Title: LMNA, Prelamin-A/C, Sus scrofa

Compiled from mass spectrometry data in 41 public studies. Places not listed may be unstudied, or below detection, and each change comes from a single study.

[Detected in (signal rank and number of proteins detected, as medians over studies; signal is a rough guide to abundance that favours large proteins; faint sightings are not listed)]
  bladder urothelium; no. 3 of 490 (1 study)
  jejunum; no. 12 of 3500 (1 study)
  duodenum; no. 13 of 3500 (1 study)
  endometrium; no. 19 of 5100 (1 study)
  ileum; no. 19 of 3300 (1 study)
  glomerulus; no. 13 of 1400 (1 study)
  lung lower lobe; no. 21 of 3200 (1 study)
  stomach fundus; no. 19 of 2400 (1 study)
  pancreatic ductal organoids; no. 38 of 8300 (1 study)
  stomach pylorus; no. 23 of 3000 (1 study)
  cecum; no. 26 of 3500 (1 study)
  airway leukocytes; no. 22 of 2400 (1 study)
  lung upper lobe; no. 31 of 2900 (1 study)
  small intestine submucosa; no. 22 of 1300 (1 study)
  granulosa cells; no. 38 of 3700 (2 studies, 15 to 61)
  distal colon; no. 41 of 3200 (1 study)
  longissimus dorsi muscle; no. 58 of 5100 (1 study)
  left atrium; no. 64 of 5200 (1 study)
  lung; no. 58 of 4200 (2 studies, 23 to 94)
  right atrium; no. 66 of 5200 (1 study)
  right ventricle; no. 74 of 5000 (1 study)
  kidney; no. 65 of 3300 (1 study)
  vocal fold; no. 47 of 1600 (1 study)
  left ventricle; no. 91 of 5000 (1 study)
  breast; no. 61 of 2200 (1 study)
  anterior pituitary cells; no. 110 of 6400 (1 study)
  artery; no. 64 of 2100 (1 study)
  lung; no. 100 of 2800 (2 studies, 13 to 200)
  proximal colon; no. 120 of 3500 (1 study)
  peripheral blood mononuclear cells; no. 130 of 2800 (1 study)
  heart; no. 110 of 1400 (1 study)
  pancreas; no. 260 of 6500 (2 studies, 220 to 310)
  Sertoli cells; no. 25 of 59 (1 study)
  skeletal muscle; no. 200 of 1900 (2 studies, 110 to 300)
  heart left ventricle; no. 260 of 2400 (2 studies, 110 to 410)
  articular cartilage; no. 130 of 520 (1 study)
  liver; no. 370 of 3700 (2 studies, 360 to 390)
  heart; no. 310 of 2400 (1 study)
  caudate nucleus; no. 580 of 5100 (1 study)
  skeletal muscle; no. 240 of 780 (1 study)
  fermented sausage (Sus scrofa with Lactococcus lactis); no. 400 of 1900 (1 study)
  cerebral cortex; no. 740 of 4600 (1 study)
  jejunum (Sus scrofa domesticus with Porcine epidemic diarrhea virus); no. 440 of 1300 (1 study)
  oocytes; no. 610 of 1700 (1 study)
  jejunum; no. 550 of 1300 (1 study)
  pituitary gland; no. 1900 of 6400 (1 study)
  sperm; no. 1100 of 1700 (1 study)

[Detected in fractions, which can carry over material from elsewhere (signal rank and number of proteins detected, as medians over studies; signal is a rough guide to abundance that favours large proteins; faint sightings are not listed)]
  artery, decellularized extracellular matrix; no. 73 of 2400 (1 study)
  small intestine, extracellular matrix; no. 48 of 700 (1 study)
  seminal plasma, extracellular vesicles; no. 90 of 1800 (1 study)
  small intestine, decellularized extracellular matrix; no. 43 of 320 (1 study)
  stomach, extracellular matrix; no. 60 of 560 (1 study)
  stomach, decellularized extracellular matrix; no. 49 of 310 (1 study)
  breast, decellularized extracellular matrix; no. 110 of 1300 (1 study)

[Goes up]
  blood plasma of female Yorkshire pigs depleted of abundant proteins, 36 h into the experiment | abdominal sepsis with early APRV vs sham laparotomy | 3.6× (n=4)
  liver microsomes of Göttingen minipigs | postnatal day 7 vs adult | 1.7× (n=4)
  liver microsomes of Göttingen minipigs | postnatal day 3 vs adult | 2.2× (n=4)
  liver microsomes of Göttingen minipigs | postnatal day 1 vs adult | 2× (n=4)
  liver microsomes of Göttingen minipigs | gestational day 108 vs adult | 1.8× (n=4)
  skeletal muscle (tibialis cranialis) of 3.5-month-old pigs | Duchenne muscular dystrophy model (DMD exon 52 deletion) vs wild type | 1.9× (n=3)

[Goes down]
  longissimus dorsi muscle of large-body Lijiang pigs | 6 months vs 0 months old, large-body Lijiang pigs | 2.3× (n=3)
  longissimus dorsi muscle of small-body Lijiang pigs | 6 months vs 0 months old, small-body Lijiang pigs | 2× (n=3)